Francisella tularensis rpmA (Large ribosomal subunit protein bL27) [A0Q5Q3]

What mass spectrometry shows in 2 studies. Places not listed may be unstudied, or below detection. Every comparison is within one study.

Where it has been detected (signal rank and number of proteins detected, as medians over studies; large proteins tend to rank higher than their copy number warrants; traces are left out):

* cultured cells: rank 210 of 1300 (1 study)

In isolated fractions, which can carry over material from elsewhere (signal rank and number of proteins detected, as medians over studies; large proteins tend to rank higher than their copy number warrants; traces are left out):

* cultured cells, membranes: rank 170 of 1100 (1 study)

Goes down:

* lpxD1 null mutant vs wild type, both at 18 °C [membrane-enriched fraction of Francisella tularensis subsp. novicida U112 cultures]: 1.5-fold (n=3)
* lpxD1 null mutant vs wild type, both at 21 °C [membrane-enriched fraction of Francisella tularensis subsp. novicida U112 cultures]: 3.9-fold (n=3)
* lpxD1 null mutant vs wild type, both at 25 °C [membrane-enriched fraction of Francisella tularensis subsp. novicida U112 cultures]: 3.5-fold (n=3)